# Mouse blood reticulocyte proteome after hematopoietic deletion of the E2 enzyme Ube2h [1-231 of 463]

Reticulocytes were sorted from the blood of mice in which Ube2h was deleted throughout the hematopoietic system with Vav1-Cre, and from wild-type controls. UBE2H is a ubiquitin-conjugating enzyme that works with the CTLH (GID) E3 ligase. In late erythropoiesis the CTLH complex is thought to drive the degradation of many RNA-regulatory proteins. Losing UBE2H should therefore let CTLH substrates persist into the reticulocyte stage.

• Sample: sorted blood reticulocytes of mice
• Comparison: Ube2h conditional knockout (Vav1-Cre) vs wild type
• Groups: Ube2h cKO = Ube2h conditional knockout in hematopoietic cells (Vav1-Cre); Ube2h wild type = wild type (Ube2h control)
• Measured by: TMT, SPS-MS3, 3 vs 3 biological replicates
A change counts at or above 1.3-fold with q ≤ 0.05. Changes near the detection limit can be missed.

Of 2672 proteins compared, 333 were higher and 130 lower in “Ube2h cKO” than in “Ube2h wild type”.

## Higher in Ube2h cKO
• Tns1 Tensin-1 [7.9×, 3/3 agree]
• Mkln1 Muskelin [4.9×, 3/3 agree]
• Ranbp9 Ran-binding protein 9 [4.6×, 3/3 agree]
• Aamp Angio-associated migratory protein [4.4×, 3/3 agree]
• Tjp1 Tight junction protein 1 [4.1×, 3/3 agree]
• Nufip2 FMR1-interacting protein NUFIP2 [4×, 3/3 agree]
• Pum1 Pumilio homolog 1 [3.3×, 3/3 agree]
• Cnn3 Calponin-3 [3.3×, 3/3 agree]
• Csde1 Cold shock domain-containing protein E1 [3.2×, 3/3 agree]
• Caprin1 Caprin-1 [3.1×, 3/3 agree]
• Ubap2 Ubiquitin-associated protein 2 [3×, 3/3 agree]
• Helz Probable helicase with zinc finger domain [3×, 3/3 agree]
• Usp32 Ubiquitin carboxyl-terminal hydrolase 32 [2.9×, 3/3 agree]
• Otud4 OTU domain-containing protein 4 [2.8×, 3/3 agree]
• Atxn2 Ataxin-2 [2.6×, 3/3 agree]
• Golga2 Golgin subfamily A member 2 [2.6×, 3/3 agree]
• Edc3 Enhancer of mRNA-decapping protein 3 [2.6×, 3/3 agree]
• Ranbp10 Ran-binding protein 10 [2.6×, 3/3 agree]
• Uri1 Unconventional prefoldin RPB5 interactor [2.5×, 3/3 agree]
• Ythdf1 YTH domain-containing family protein 1 [2.5×, 3/3 agree]
• Clip1 CAP-Gly domain-containing linker protein 1 [2.5×, 3/3 agree]
• Lsm12 Protein LSM12 [2.5×, 3/3 agree]
• Camsap2 Calmodulin-regulated spectrin-associated protein 2 [2.5×, 3/3 agree]
• Ankhd1 Ankyrin repeat and KH domain-containing 1 [2.4×, 3/3 agree]
• Me3 NADP-dependent malic enzyme, mitochondrial [2.4×, 3/3 agree]
• Atxn2l Ataxin-2-like protein [2.4×, 3/3 agree]
• Pih1d1 PIH1 domain-containing protein 1 [2.4×, 3/3 agree]
• Gch1 GTP cyclohydrolase 1 [2.4×, 3/3 agree]
• Fyb1 FYN-binding protein 1 [2.4×, 3/3 agree]
• Ncl Nucleolin [2.4×, 3/3 agree]
• Gid8 Glucose-induced degradation protein 8 homolog [2.3×, 3/3 agree]
• Npm1 Nucleophosmin [2.3×, 3/3 agree]
• Snrpd3 Small nuclear ribonucleoprotein Sm D3 [2.3×, 3/3 agree]
• Ppat Amidophosphoribosyltransferase [2.3×, 3/3 agree]
• Dock11 Dedicator of cytokinesis protein 11 [2.2×, 3/3 agree]
• Rpap3 RNA polymerase II-associated protein 3 [2.2×, 3/3 agree]
• Cluh Clustered mitochondria protein homolog [2.2×, 3/3 agree]
• Tab3 TGF-beta-activated kinase 1 and MAP3K7-binding protein 3 [2.2×, 3/3 agree]
• Tnrc6b Trinucleotide repeat-containing gene 6B protein [2.2×, 3/3 agree]
• Sec14l1 SEC14-like protein 1 [2.2×, 3/3 agree]
• Ddx6 Probable ATP-dependent RNA helicase DDX6 [2.2×, 3/3 agree]
• Aftph Aftiphilin [2.2×, 3/3 agree]
• Dicer1 Endoribonuclease Dicer [2.2×, 3/3 agree]
• Cd2ap CD2-associated protein [2.2×, 3/3 agree]
• Hspbp1 Hsp70-binding protein 1 [2.1×, 3/3 agree]
• Arfip1 Arfaptin-1 [2.1×, 3/3 agree]
• Cdk2 Cyclin-dependent kinase 2 [2.1×, 3/3 agree]
• Fip1l1 Pre-mRNA 3'-end-processing factor FIP1 [2×, 3/3 agree]
• Znf598 E3 ubiquitin-protein ligase ZNF598 [2×, 3/3 agree]
• Blzf1 Golgin-45 [2×, 3/3 agree]
• Itch E3 ubiquitin-protein ligase Itchy [2×, 3/3 agree]
• Tf Serotransferrin [2×, 3/3 agree]
• Ubap2l Ubiquitin-associated protein 2-like [2×, 3/3 agree]
• Fxr2 Fragile X mental retardation syndrome-related protein 2 [2×, 3/3 agree]
• Gemin5 Gem-associated protein 5 [2×, 3/3 agree]
• Tab2 TGF-beta-activated kinase 1 and MAP3K7-binding protein 2 [2×, 3/3 agree]
• Rexo2 Oligoribonuclease, mitochondrial [2×, 3/3 agree]
• Agap3 Arf-GAP with GTPase, ANK repeat and PH domain-containing protein 3 [2×, 3/3 agree]
• Dnmt1 DNA (cytosine-5)-methyltransferase 1 [2×, 3/3 agree]
• Atp13a1 Endoplasmic reticulum transmembrane helix translocase [2×, 3/3 agree]
• Pan3 PAN2-PAN3 deadenylation complex subunit Pan3 [2×, 3/3 agree]
• Cks2 Cyclin-dependent kinases regulatory subunit 2 [1.9×, 3/3 agree]
• Prrc2c Protein PRRC2C [1.9×, 3/3 agree]
• Tdrd3 Tudor domain-containing protein 3 [1.9×, 3/3 agree]
• Mtf1 Metal regulatory transcription factor 1 [1.9×, 3/3 agree]
• Sorbs1 Sorbin and SH3 domain-containing protein 1 [1.9×, 3/3 agree]
• Gart Trifunctional purine biosynthetic protein adenosine-3 [1.9×, 3/3 agree]
• Fdps Farnesyl pyrophosphate synthase [1.9×, 3/3 agree]
• Fxr1 RNA-binding protein FXR1 [1.9×, 3/3 agree]
• Inhca Inhibitor of carbonic anhydrase [1.9×, 3/3 agree]
• Pum2 Pumilio homolog 2 [1.9×, 3/3 agree]
• Cdk1 Cyclin-dependent kinase 1 [1.9×, 3/3 agree]
• Txlna Alpha-taxilin [1.9×, 3/3 agree]
• Cnot2 CCR4-NOT transcription complex subunit 2 [1.9×, 3/3 agree]
• Adss2 Adenylosuccinate synthetase isozyme 2 [1.8×, 3/3 agree]
• Tmed9 Transmembrane emp24 domain-containing protein 9 [1.8×, 3/3 agree]
• Srpra Signal recognition particle receptor subunit alpha [1.8×, 3/3 agree]
• Upf1 Regulator of nonsense transcripts 1 [1.8×, 3/3 agree]
• Arhgap21 Rho GTPase-activating protein 21 [1.8×, 3/3 agree]
• Apbb1ip Amyloid beta A4 precursor protein-binding family B member 1-interacting protein [1.8×, 3/3 agree]
• Mat2a S-adenosylmethionine synthase isoform type-2 [1.8×, 3/3 agree]
• Strap Serine-threonine kinase receptor-associated protein [1.8×, 3/3 agree]
• Inpp5b Type II inositol 1,4,5-trisphosphate 5-phosphatase [1.8×, 3/3 agree]
• Gmps GMP synthase [glutamine-hydrolyzing] [1.8×, 3/3 agree]
• Micall2 MICAL-like protein 2 [1.8×, 3/3 agree]
• Txlng Gamma-taxilin [1.8×, 3/3 agree]
• G3bp2 Ras GTPase-activating protein-binding protein 2 [1.8×, 3/3 agree]
• Clasp2 CLIP-associating protein 2 [1.8×, 3/3 agree]
• Syncrip Heterogeneous nuclear ribonucleoprotein Q [1.8×, 3/3 agree]
• Septin9 Septin-9 [1.8×, 3/3 agree]
• Gemin2 Gem-associated protein 2 [1.8×, 3/3 agree]
• Dennd4c DENN domain-containing protein 4C [1.8×, 3/3 agree]
• Prxl2a Peroxiredoxin-like 2 activated in M-CSF stimulated monocytes [1.8×, 3/3 agree]
• Tfg TFG protein [1.8×, 3/3 agree]
• Ankrd17 Ankyrin repeat domain-containing protein 17 [1.8×, 3/3 agree]
• Washc2 WASH complex subunit 2 [1.8×, 3/3 agree]
• Fryl FRY-like transcription coactivator [1.8×, 3/3 agree]
• Top3b DNA topoisomerase 3-beta-1 [1.8×, 3/3 agree]
• Cep85 Centrosomal protein of 85 kDa [1.8×, 3/3 agree]
• Lrrfip2 Leucine-rich repeat flightless-interacting protein 2 [1.8×, 3/3 agree]
• Clasp1 CLIP-associating protein 1 [1.8×, 3/3 agree]
• Cnot3 CCR4-NOT transcription complex subunit 3 [1.7×, 3/3 agree]
• Uap1 UDP-N-acetylhexosamine pyrophosphorylase [1.7×, 3/3 agree]
• Zc3hav1 Zinc finger CCCH-type antiviral protein 1 [1.7×, 3/3 agree]
• Wdr26 WD repeat-containing protein 26 [1.7×, 3/3 agree]
• Ddx39b Spliceosome RNA helicase Ddx39b [1.7×, 3/3 agree]
• Nherf1 Na(+)/H(+) exchange regulatory cofactor NHE-RF1 [1.7×, 3/3 agree]
• Mia3 Transport and Golgi organization protein 1 homolog [1.7×, 3/3 agree]
• Numb Protein numb homolog [1.7×, 3/3 agree]
• Tex2 Testis-expressed protein 2 [1.7×, 3/3 agree]
• Srpk1 SRSF protein kinase 1 [1.7×, 3/3 agree]
• Fmr1 Synaptic functional regulator FMR1 [1.7×, 3/3 agree]
• Cnot9 CCR4-NOT transcription complex subunit 9 [1.7×, 3/3 agree]
• Gigyf2 GRB10-interacting GYF protein 2 [1.7×, 3/3 agree]
• Sec24b Sec24-related gene family, member B (S. cerevisiae) [1.7×, 3/3 agree]
• Srpk2 SRSF protein kinase 2 [1.7×, 3/3 agree]

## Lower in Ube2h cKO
• Ube2h Ubiquitin-conjugating enzyme E2 H [100×, 3/3 agree]
• Oas3 2'-5'-oligoadenylate synthase 3 [2.5×, 3/3 agree]
• Asns Asparagine synthetase [glutamine-hydrolyzing] [2.4×, 3/3 agree]
• Trim12c Tripartite motif-containing 12C [2.4×, 3/3 agree]
• Dhx58 ATP-dependent RNA helicase DHX58 [2.2×, 3/3 agree]
• Lgals9 Galectin-9 [2.2×, 3/3 agree]
• Ifit1 Antiviral innate immune response effector IFIT1 [2.1×, 3/3 agree]
• Rbbp4 Histone-binding protein RBBP4 [2×, 3/3 agree]
• Herc6 E3 ISG15--protein ligase Herc6 [2×, 3/3 agree]
• Ube2b Ubiquitin-conjugating enzyme E2 B [2×, 3/3 agree]
• Cmas CMP-N-acetylneuraminic acid synthase [1.9×, 3/3 agree]
• Dcaf12 DDB1- and CUL4-associated factor 12 [1.9×, 3/3 agree]
• Trim21 E3 ubiquitin-protein ligase TRIM21 [1.9×, 3/3 agree]
• Isg15 Ubiquitin-like protein ISG15 [1.9×, 3/3 agree]
• Ecd Protein ecdysoneless homolog [1.8×, 3/3 agree]
• Dtx3l E3 ubiquitin-protein ligase DTX3L [1.8×, 3/3 agree]
• Fam107b Protein FAM107B [1.7×, 3/3 agree]
• Ctsl Procathepsin L [1.7×, 3/3 agree]
• Pkhd1l1 Fibrocystin-L [1.7×, 3/3 agree]
• Rsad2 S-adenosylmethionine-dependent nucleotide dehydratase RSAD2 [1.7×, 3/3 agree]
• Trim10 Tripartite motif-containing protein 10 [1.7×, 3/3 agree]
• Mtr Methionine synthase [1.6×, 3/3 agree]
• Otub2 Ubiquitinyl hydrolase 1 [1.6×, 3/3 agree]
• Rbbp7 Histone-binding protein RBBP7 [1.6×, 3/3 agree]
• Cd36 Platelet glycoprotein 4 [1.6×, 3/3 agree]
• Sqor Sulfide:quinone oxidoreductase, mitochondrial [1.6×, 3/3 agree]
• Ankle1 Ankyrin repeat and LEM domain-containing protein 1 [1.6×, 3/3 agree]
• Ctsd Cathepsin D [1.5×, 3/3 agree]
• Telo2 Telomere length regulation protein TEL2 homolog [1.5×, 3/3 agree]
• Stat1 Signal transducer and activator of transcription [1.5×, 3/3 agree]
• Ube2l6 Ubiquitin/ISG15-conjugating enzyme E2 L6 [1.5×, 3/3 agree]
• Parp14 Protein mono-ADP-ribosyltransferase PARP14 [1.5×, 3/3 agree]
• Ppp2r2d Serine/threonine-protein phosphatase 2A 55 kDa regulatory subunit B delta isoform [1.5×, 3/3 agree]
• Rangap1 Ran GTPase-activating protein 1 [1.5×, 3/3 agree]
• Tusc1 Tumor suppressor candidate gene 1 protein homolog [1.5×, 3/3 agree]
• Prcp Lysosomal Pro-X carboxypeptidase [1.5×, 3/3 agree]
• Adi1 Acireductone dioxygenase [1.5×, 3/3 agree]
• Naa40 N-alpha-acetyltransferase 40 [1.5×, 3/3 agree]
• Naca Nascent polypeptide-associated complex subunit alpha, muscle-specific form [1.5×, 3/3 agree]
• Grhpr Glyoxylate reductase/hydroxypyruvate reductase [1.5×, 3/3 agree]
• Wdr91 WD repeat-containing protein 91 [1.5×, 3/3 agree]
• Uba7 Ubiquitin-like modifier-activating enzyme 7 [1.5×, 3/3 agree]
• Parp12 Protein mono-ADP-ribosyltransferase PARP12 [1.5×, 3/3 agree]
• Wdr81 WD repeat-containing protein 81 [1.5×, 3/3 agree]
• Rnf114 E3 ubiquitin-protein ligase RNF114 [1.5×, 3/3 agree]
• Ctsb Cathepsin B [1.5×, 3/3 agree]
• Ptgr1 Prostaglandin reductase 1 [1.5×, 3/3 agree]
• Riok3 Serine/threonine-protein kinase RIO3 [1.5×, 3/3 agree]
• Klhl25 Kelch-like protein 25 [1.5×, 3/3 agree]
• M6pr Cation-dependent mannose-6-phosphate receptor [1.5×, 3/3 agree]
• Ate1 Arginyl-tRNA--protein transferase 1 [1.5×, 3/3 agree]
• Cmpk2 UMP-CMP kinase 2, mitochondrial [1.5×, 3/3 agree]
• Alad Delta-aminolevulinic acid dehydratase [1.5×, 3/3 agree]
• Ifih1 Interferon-induced helicase C domain-containing protein 1 [1.5×, 3/3 agree]
• Ca1 Carbonic anhydrase 1 [1.5×, 3/3 agree]
• Ovca2 Esterase OVCA2 [1.5×, 3/3 agree]
• Rnf213 E3 ubiquitin-protein ligase RNF213 [1.5×, 3/3 agree]
• Sri Sorcin [1.4×, 3/3 agree]
• Dnajc7 DnaJ homolog subfamily C member 7 [1.4×, 3/3 agree]
• Samhd1 Deoxynucleoside triphosphate triphosphohydrolase SAMHD1 [1.4×, 3/3 agree]
• Chordc1 Cysteine and histidine-rich domain-containing protein 1 [1.4×, 3/3 agree]
• Anp32e Acidic leucine-rich nuclear phosphoprotein 32 family member E [1.4×, 3/3 agree]
• Rhag Ammonium transporter Rh type A [1.4×, 3/3 agree]
• Cryl1 Lambda-crystallin homolog [1.4×, 3/3 agree]
• Selenbp1 Methanethiol oxidase [1.4×, 3/3 agree]
• Hdac10 Polyamine deacetylase HDAC10 [1.4×, 3/3 agree]
• Tifa TRAF-interacting protein with FHA domain-containing protein A [1.4×, 3/3 agree]
• Gale UDP-glucose 4-epimerase [1.4×, 3/3 agree]
• Epb41l2 Band 4.1-like protein 2 [1.4×, 3/3 agree]
• Pycard Apoptosis-associated speck-like protein containing a CARD [1.4×, 3/3 agree]
• Engase Cytosolic endo-beta-N-acetylglucosaminidase [1.4×, 3/3 agree]
• Ppp2r2a Serine/threonine-protein phosphatase 2A 55 kDa regulatory subunit B alpha isoform [1.4×, 3/3 agree]
• Nudcd3 NudC domain-containing protein 3 [1.4×, 3/3 agree]
• Vps29 Vacuolar protein sorting-associated protein 29 [1.4×, 3/3 agree]
• Ipo11 Importin-11 [1.4×, 3/3 agree]
• Cnbp CCHC-type zinc finger nucleic acid binding protein [1.4×, 3/3 agree]
• Herc2 E3 ubiquitin-protein ligase HERC2 [1.4×, 3/3 agree]
• Keap1 Kelch-like ECH-associated protein 1 [1.4×, 3/3 agree]
• Rnpep Aminopeptidase B [1.4×, 3/3 agree]
• Gins1 DNA replication complex GINS protein PSF1 [1.4×, 3/3 agree]
• Eipr1 EARP and GARP complex-interacting protein 1 [1.4×, 3/3 agree]
• Srp14 Signal recognition particle 14 kDa protein [1.4×, 3/3 agree]
• Hars1 Histidine--tRNA ligase, cytoplasmic [1.4×, 3/3 agree]
• Dpp8 Dipeptidyl peptidase 8 [1.4×, 3/3 agree]
• Akt2 RAC-beta serine/threonine-protein kinase [1.4×, 3/3 agree]
• Mblac1 Metallo-beta-lactamase domain-containing protein 1 [1.4×, 3/3 agree]
• Parp9 Protein mono-ADP-ribosyltransferase PARP9 [1.4×, 3/3 agree]
• Kxd1 60S ribosomal protein L40 [1.4×, 3/3 agree]
• Nt5c 5'(3')-deoxyribonucleotidase, cytosolic type [1.4×, 3/3 agree]
• Ybx3 Y-box-binding protein 3 [1.4×, 3/3 agree]
• Trip13 Pachytene checkpoint protein 2 homolog [1.4×, 3/3 agree]
• Apaf1 Apoptotic protease-activating factor 1 [1.4×, 3/3 agree]
• Elp2 Elongator complex protein 2 [1.4×, 3/3 agree]
• Mettl26 Methyltransferase-like 26 [1.4×, 3/3 agree]
• Ogfr Opioid growth factor receptor [1.4×, 3/3 agree]
• Rpl4 Large ribosomal subunit protein uL4 [1.4×, 3/3 agree]
• Pgm2 Phosphopentomutase [1.3×, 3/3 agree]
• Magohb Mago nashi protein [1.3×, 3/3 agree]
• Elp3 Elongator complex protein 3 [1.3×, 3/3 agree]
• Rnf14 E3 ubiquitin-protein ligase RNF14 [1.3×, 3/3 agree]
• Cbr1 Carbonyl reductase [NADPH] 1 [1.3×, 3/3 agree]
• Nat2 Arylamine N-acetyltransferase 2 [1.3×, 3/3 agree]
• Stmn2 Stathmin-2 [1.3×, 3/3 agree]
• Kpna3 Importin subunit alpha-4 [1.3×, 3/3 agree]
• Bst2 Bone marrow stromal antigen 2 [1.3×, 3/3 agree]
• Rnf31 E3 ubiquitin-protein ligase RNF31 [1.3×, 3/3 agree]
• Eif2ak1 Eukaryotic translation initiation factor 2-alpha kinase 1 [1.3×, 3/3 agree]
• Gstm5 Glutathione S-transferase Mu 5 [1.3×, 3/3 agree]
• Mdh1 Malate dehydrogenase, cytoplasmic [1.3×, 3/3 agree]
• Vcl Vinculin [1.3×, 3/3 agree]
• Scpep1 Retinoid-inducible serine carboxypeptidase [1.3×, 3/3 agree]
• Stmn1 Stathmin [1.3×, 3/3 agree]
• Gda Guanine deaminase [1.3×, 3/3 agree]
• Lsm2 U6 snRNA-associated Sm-like protein LSm2 [1.3×, 3/3 agree]
• Rps14 Small ribosomal subunit protein uS11 [1.3×, 3/3 agree]

Among the proteins with the largest increases are CTLH subunits and partners (Mkln1, Ranbp9, Ranbp10) and stress granule or P-body components (Nufip2, Caprin1, Atxn2, Atxn2l, Edc3, Lsm12, Pum1, Ythdf1). Several interferon-stimulated proteins are lower in knockout cells, including Oas3, Ifit1, Isg15, Rsad2, Herc6 and Dhx58. With three animals per group, this could reflect differences between individual mice as much as a direct effect of the knockout.